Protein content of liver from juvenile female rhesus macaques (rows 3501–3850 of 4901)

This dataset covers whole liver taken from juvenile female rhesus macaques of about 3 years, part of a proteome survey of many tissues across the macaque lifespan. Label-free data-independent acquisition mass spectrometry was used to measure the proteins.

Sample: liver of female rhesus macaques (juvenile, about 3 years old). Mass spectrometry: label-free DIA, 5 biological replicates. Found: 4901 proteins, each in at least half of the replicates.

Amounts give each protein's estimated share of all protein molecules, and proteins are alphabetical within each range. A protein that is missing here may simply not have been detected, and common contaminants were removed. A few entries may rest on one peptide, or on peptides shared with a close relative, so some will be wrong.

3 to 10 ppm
Gene or accession	Protein
A0A0H4LFP0	Immunglobulin light chain variable region
A0A0H4LFQ9	Immunglobulin light chain variable region
A0A0H4LVF2	Immunglobulin light chain variable region
A0A1D5Q209	
A0A1D5Q2D8	
A0A1D5Q2M3	
A0A1D5Q3A6	
A0A1D5Q3S8	
A0A1D5Q622	
A0A1D5Q8E9	
A0A1D5Q901	
A0A1D5QA49	
A0A1D5QCL9	
A0A1D5QEC3	
A0A1D5QG32	
A0A1D5QNP1	
A0A1D5QRM5	
A0A1D5QS13	
A0A1D5QTB6	
A0A1D5QUA2	
A0A1D5QUE9	
A0A1D5QUL6	
A0A1D5QZ54	CCHC-type domain-containing protein
A0A1D5R025	
A0A1D5R0K1	
A0A1D5R118	
A0A1D5R167	
A0A1D5R3S4	
A0A1D5R483	
A0A1D5R6V8	
A0A1D5R9F9	
A0A1D5RB73	
A0A1D5RDF7	
A0A1D5RE25	
A0A1D5RFU5	
A0A1D5RHL0	
A0A1D5RJT2	
A0A1D5RK01	
A1BG	Alpha-1-B glycoprotein
AAAS	Aladin
ACOT9	Acyl-CoA thioesterase 9
ADD2	Adducin 2
ADIC	Complement C1q subcomponent subunit A
ADPGK	ADP-dependent glucokinase
AFDN	Afadin
AGFG2	ArfGAP with FG repeats 2
AGPAT6	Glycerol-3-phosphate acyltransferase 6
AIF1	Allograft inflammatory factor 1
AKT1	RAC-alpha serine/threonine-protein kinase
ALOX15	Arachidonate 15-lipoxygenase
ANKRD44	Ankyrin repeat domain 44
ANKRD46	Ankyrin repeat domain 46
ANXA3	Annexin
ARAF	non-specific serine/threonine protein kinase
ARL15	ADP-ribosylation factor-like protein 15
ASCC3	Activating signal cointegrator 1 complex subunit 3
ATG7	Ubiquitin-like modifier-activating enzyme ATG7
ATP2B1	Calcium-transporting ATPase
ATP2B4	Calcium-transporting ATPase
ATP6V1D	V-type proton ATPase subunit D
ATPAF1	ATP synthase mitochondrial F1 complex assembly factor 1 isoform 1
ATXN2L	Ataxin 2 like
B3GAT3	Galactosylgalactosylxylosylprotein 3-beta-glucuronosyltransferase
BASP1	Brain abundant membrane attached signal protein 1
BAX	Apoptosis regulator BAX
BPI	Bactericidal permeability-increasing protein
C12orf23	Transmembrane protein 263
CAD	Carbamoyl-phosphate synthetase 2, aspartate transcarbamylase, and dihydroorotase
CARM1	Histone-arginine methyltransferase CARM1
CASKIN2	CASK interacting protein 2
CBFB	Core-binding factor subunit beta
CCDC22	Coiled-coil domain-containing protein 22
CD1D	CD1d molecule
CD276	CD276 antigen
CD2AP	CD2 associated protein
CD44	CD44 antigen
CDKN2AIP	CDKN2A interacting protein
CEMIP2	hyaluronoglucosaminidase
CERS4	Ceramide synthase 4
CHN2	Chimaerin
CIAO3	Cytosolic iron-sulfur assembly component 3
CNPY4	Canopy FGF signaling regulator 4
COA5	Cytochrome c oxidase assembly factor 5
COG5	Conserved oligomeric Golgi complex subunit 5
COPG2	Coatomer subunit gamma
COQ9	Ubiquinone biosynthesis protein
CREB1	cAMP responsive element binding protein 1
CRISP3	Cysteine rich secretory protein 3
CRYZL1	Quinone oxidoreductase-like protein 1
CSTF2T	Cleavage stimulation factor subunit 2 tau variant
CSTF3	Cleavage stimulation factor subunit 3
CYBB	NADPH oxidase 2
CYP4A11	Cytochrome P450 family 4 subfamily A member 11
DCAF5	DDB1 and CUL4 associated factor 5
DCTN4	Dynactin subunit 4
DDX46	Probable ATP-dependent RNA helicase DDX46
DES	Desmin
DGAT1	Diacylglycerol O-acyltransferase 1
DHRS7B	Dehydrogenase/reductase SDR family member 7B
DNAJC9	DnaJ homolog subfamily C member 9
DNM3	Dynamin-3
DPY19L1	Dpy-19 like C-mannosyltransferase 1
DPY30	Protein dpy-30 homolog
DPYD	Dihydropyrimidine dehydrogenase [NADP(+)]
DYNLT1	Dynein light chain Tctex-type 1
DYSF	Dysferlin
EDC4	Enhancer of mRNA-decapping protein 4
EFNB1	Ephrin-B1
EGFR	Receptor protein-tyrosine kinase
EGK_00031	Hepatocyte growth factor activator serine protease
EGK_00211	Nicotinamide-nucleotide adenylyltransferase
EGK_02151	ATP-binding cassette sub-family B member 10, mitochondrial
EGK_02871	Small ribosomal subunit protein eS10
EGK_03470	Complex 1 LYR protein domain-containing protein
EGK_06034	ADP-ribosylation factor-like protein 2
EGK_06422	Protein arginine N-methyltransferase 3
EGK_06490	Lymphatic vessel endothelial hyaluronic acid receptor 1
EGK_08216	Zinc phosphodiesterase ELAC protein 2
EGK_08731	Signal transducer and activator of transcription
EGK_09503	Proteasome assembly chaperone 2
EGK_10076	Peptidyl-prolyl cis-trans isomerase
EGK_10297	DET1- and DDB1-associated protein 1
EGK_10735	Apolipoprotein C-IV
EGK_12985	L-fucose kinase
EGK_14004	DUF4097 domain-containing protein
EGK_14420	Receptor-interacting serine/threonine-protein kinase 1
EGK_17012	Casein kinase I isoform alpha
EGK_17385	Complex I intermediate-associated protein 30, mitochondrial
EGK_17680	Secretory carrier-associated membrane protein
EGK_17842	Protein unc-45 homolog A
EGK_18238	trans-L-3-hydroxyproline dehydratase
EGK_19347	Transformation-related gene 16 protein
EGK_21395	Ig-like domain-containing protein
EGK_21540	Peptidase M60 domain-containing protein
EGK_21572	Di-N-acetylchitobiase
EIF2B5	Translation initiation factor eIF2B subunit epsilon
EIF2D	Eukaryotic translation initiation factor 2D
EIF3M	Eukaryotic translation initiation factor 3 subunit M
EIPR1	EARP and GARP complex-interacting protein 1
ELP1	Elongator complex protein 1
EMC7	Endoplasmic reticulum membrane protein complex subunit 7
EPB41L5	Band 4.1-like protein 5
EPM2AIP1	EPM2A interacting protein 1
ERCC2	General transcription and DNA repair factor IIH helicase subunit XPD
EXOSC6	Exosome complex component MTR3
EXT2	1-aminocyclopropane-1-carboxylate synthase-like protein 1
F6QHU6	
F6RJP2	
F6T381	
F6TT32	
F6W1Y8	
F6WRA7	
F6XVG6	
F6YUM0	
F7ALL1	
F7AX91	
F7BNM4	
F7CVK1	
F7E6U0	
F7EBJ3	UDP-glucuronosyltransferase
F7F0H8	
F7F3H5	
F7GK25	
F7GVL8	
F7GX71	
F7H4K6	
F7H795	
F7HIW8	
F7HPR8	
F7HSJ3	
FAF1	Fas associated factor 1
FAM107B	Family with sequence similarity 107 member B
FASTKD2	FAST kinase domains 2
FCHO2	F-BAR domain only protein 2
FNBP1	Formin binding protein 1
G7MSK1	
GALNS	N-acetylgalactosamine-6-sulfatase
GANC	Glucosidase alpha, neutral C
GATB	Glutamyl-tRNA(Gln) amidotransferase subunit B, mitochondrial
GBP1	Interferon-induced guanylate-binding protein 1
GIT2	GIT ArfGAP 2
GMPS	GMP synthase [glutamine-hydrolyzing]
GOLGA5	Golgin subfamily A member 5
GRB10	Growth factor receptor bound protein 10
GRSF1	G-rich sequence factor 1
GTF2F1	Transcription initiation factor IIF subunit alpha
H9FWB0	
H9H4U1	Ig-like domain-containing protein
HBS1L	HBS1-like protein
HDDC3	Guanosine-3',5'-bis(diphosphate) 3'-pyrophosphohydrolase MESH1
HERC4	Probable E3 ubiquitin-protein ligase HERC4
HK3	Hexokinase-3
HPCAL1	Hippocalcin-like protein 1
HSPA12A	Heat shock 70 kDa protein 12A
HSPBP1	Hsp70-binding protein 1
HVCN1	Voltage-gated hydrogen channel 1
IGFBP2	Insulin-like growth factor-binding protein 2
IGSF8	Immunoglobulin superfamily member 8
ISCU	Iron-sulfur cluster assembly enzyme ISCU
ITGAM	Integrin subunit alpha M
JAK1	Tyrosine-protein kinase
KANK1	KN motif and ankyrin repeat domains 1
LARS2	leucine--tRNA ligase
LCMT1	Leucine carboxyl methyltransferase 1
LEPROT	Leptin receptor gene-related protein
LGALS3	Galectin
LOC699924	pyrroline-5-carboxylate reductase
LOC712324	COMM domain containing 4
LOC714514	Complement C3
LOC719082	FAM21/CAPZIP domain-containing protein
LOC721200	Uncharacterized protein
LPIN2	phosphatidate phosphatase
LRG1	Leucine rich alpha-2-glycoprotein 1
LRRFIP1	LRR binding FLII interacting protein 1
LSM2	U6 snRNA-associated Sm-like protein LSm2
LUC7L3	Luc7-like protein
LYN	Tyrosine-protein kinase
Mamu-DRA1	MHC class II antigen
MAPKAPK2	non-specific serine/threonine protein kinase
MAPRE3	Microtubule-associated protein RP/EB family member 3
MBLAC2	Acyl-coenzyme A thioesterase MBLAC2
ME2	Malic enzyme
MFAP1	Microfibril associated protein 1
MIPEP	Mitochondrial intermediate peptidase
MPRIP	Myosin phosphatase Rho-interacting protein
MRPL24	Large ribosomal subunit protein uL24m
MRPL46	Large ribosomal subunit protein mL46
MRPS17	Small ribosomal subunit protein uS17m
MRPS22	Mitochondrial ribosomal protein S22
MRPS30	Mitochondrial ribosomal protein S30
MRPS34	28S ribosomal protein S34, mitochondrial
MRPS6	Small ribosomal subunit protein bS6m
MYCBP	MYC binding protein
MYO5B	Unconventional myosin-Vb
MYOF	Myoferlin
NCK1	Cytoplasmic protein
NEMF	Ribosome quality control complex subunit NEMF
NFKB1	Nuclear factor NF-kappa-B p105 subunit
NFU1	NFU1 iron-sulfur cluster scaffold homolog, mitochondrial
NGFR	Tumor necrosis factor receptor superfamily member 16
NGLY1	Peptide-N(4)-(N-acetyl-beta-glucosaminyl)asparagine amidase
NRDC	Nardilysin
NT5DC1	5'-nucleotidase domain-containing protein 1
NUBP1	Cytosolic Fe-S cluster assembly factor NUBP1
NUBPL	Iron-sulfur cluster transfer protein NUBPL
NUDT16L1	Tudor-interacting repair regulator protein
NUP214	Nuclear pore complex protein Nup214
NUP62	Nuclear pore glycoprotein p62
NUP85	Nuclear pore complex protein Nup85
PAFAH2	Platelet-activating factor acetylhydrolase
PALLD	Myopalladin
PALM2AKAP2	PALM2 and AKAP2 fusion
PDLIM7	PDZ and LIM domain protein 7
PDPR	Pyruvate dehydrogenase phosphatase regulatory subunit, mitochondrial
PEX6	Peroxisomal ATPase PEX6
PHKA2	Phosphorylase b kinase regulatory subunit
PHLDB2	Pleckstrin homology like domain family B member 2
PIK3AP1	Phosphoinositide 3-kinase adapter protein 1
PIP4K2C	Phosphatidylinositol 5-phosphate 4-kinase type-2 gamma
PLAAT3	Phospholipase A and acyltransferase 3
PLCG2	1-phosphatidylinositol 4,5-bisphosphate phosphodiesterase gamma
PLSCR4	Phospholipid scramblase
PLXNA2	Plexin-A2
PMM2	Phosphomannomutase
POSTN	Periostin
PPAT	Amidophosphoribosyltransferase
PPBP	C-X-C motif chemokine
PPFIBP2	PPFIA binding protein 2
PPP2R2A	Serine/threonine-protein phosphatase 2A 55 kDa regulatory subunit B
PPT1	Palmitoyl-protein thioesterase 1
PSIP1	PC4 and SFRS1-interacting protein
PSME3	Proteasome activator complex subunit 3
PTPN23	Tyrosine-protein phosphatase non-receptor type 23
RAB22A	RAB22A, member RAS onco family
RABGGTA	Geranylgeranyl transferase type-2 subunit alpha
RALB	small monomeric GTPase
RALGAPB	Ral GTPase-activating protein subunit beta
RBM15	RNA-binding protein 15
RBM22	Pre-mRNA-splicing factor RBM22
RBMS1	RNA binding motif single stranded interacting protein 1
RDH10	Retinol dehydrogenase 10
RETREG3	Reticulophagy regulator family member 3
RFK	Riboflavin kinase
RNASE3	Eosinophil cationic protein
RNF123	E3 ubiquitin-protein ligase RNF123
RNF170	E3 ubiquitin-protein ligase RNF170
RNF5	E3 ubiquitin-protein ligase RNF
RPIA	Ribose-5-phosphate isomerase
RPS6KA3	Ribosomal protein S6 kinase
RRS1	Ribosome biogenesis regulatory protein
RUFY1	RUN and FYVE domain-containing protein 1
RUFY3	RUN and FYVE domain containing 3
S100A9	Protein S100
SDF2	Stromal cell-derived factor 2
SDF4	45 kDa calcium-binding protein
SEC24B	SEC24 homolog B, COPII coat complex component
SERINC2	Serine incorporator 2
SERPINA6	Corticosteroid-binding globulin
SERPINB6	Serpin B6
SETD3	protein-histidine N-methyltransferase
SF3B4	Splicing factor 3B subunit 4
SFXN4	Sideroflexin-4
SGCD	Sarcoglycan delta
SGCE	Epsilon-sarcoglycan
SLC11A1	protein-serine/threonine phosphatase
SLC25A24	Mitochondrial adenyl nucleotide antiporter SLC25A24
SLC27A1	Arachidonate--CoA ligase
SLC29A1	Heat shock protein 90 alpha family class B member 1
SLC35D1	Solute carrier family 35 member D1
SLC43A3	Solute carrier family 43 member 3
SLC7A2	Cationic amino acid transporter 2
SLFN5	Schlafen family member 5
SLK	non-specific serine/threonine protein kinase
SMC3	Structural maintenance of chromosomes protein
SNAPIN	SNARE-associated protein Snapin
SNRNP40	U5 small nuclear ribonucleoprotein 40 kDa protein
SNW1	SNW domain-containing protein 1
SPART	Spartin
SSU72	RNA polymerase II subunit A C-terminal domain phosphatase SSU72
STAMBP	STAM-binding protein
STAT2	Signal transducer and activator of transcription
STK24	Serine/threonine-protein kinase 24
STK26	Serine/threonine-protein kinase 26
STK3	Serine/threonine-protein kinase 3
STXBP3	Syntaxin-binding protein 3
SWAP70	Switch-associated protein 70
TAPBP	Tapasin
TBC1D8B	TBC1 domain family member 8B
TMED1	Transmembrane p24 trafficking protein 1
TMEM198	Transmembrane protein 198
TNFAIP2	Tumor necrosis factor alpha-induced protein 2
TRAF6	TNF receptor-associated factor 6
TRAPPC5	Trafficking protein particle complex subunit 5
TRIOBP	TRIO and F-actin binding protein
TTC19	Tetratricopeptide repeat protein 19, mitochondrial
TUBB4A	Tubulin beta chain
UBAP2L	Ubiquitin associated protein 2 like
UBE2R2	E2 ubiquitin-conjugating enzyme
UBL4A	Ubiquitin like 4A
VAMP7	Vesicle-associated membrane protein 7
VASN	Vasorin
VPS13C	Vacuolar protein sorting 13 homolog C
VPS35L	VPS35 endosomal protein-sorting factor-like
VTI1B	Vesicle transport through interaction with t-SNAREs 1B
VWA1	von Willebrand factor A domain-containing protein 1
VWA5A	von Willebrand factor A domain-containing protein 5A
WLS	Wnt ligand secretion mediator
YME1L1	ATP-dependent zinc metalloprotease YME1L1
ZFYVE21	Zinc finger FYVE-type containing 21
ZPR1	Zinc finger protein ZPR1